Amuc_2055 – Rubrerythrin diiron-binding domain-containing protein in Akkermansia muciniphila

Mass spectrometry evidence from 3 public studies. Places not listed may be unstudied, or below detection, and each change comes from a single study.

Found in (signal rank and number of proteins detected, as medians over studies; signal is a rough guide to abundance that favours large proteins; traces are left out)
• cultured cells	rank 160 of 950 (2 studies, 130 to 200)

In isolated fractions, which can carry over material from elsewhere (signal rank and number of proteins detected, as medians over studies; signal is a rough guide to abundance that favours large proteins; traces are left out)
• cultured cells, EV-free supernatant	rank 63 of 1000 (1 study)

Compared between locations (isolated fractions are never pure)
• extracellular vesicles vs EV-free supernatant, in secreted fractions of Akkermansia muciniphila culture medium: 54× lower (n=3)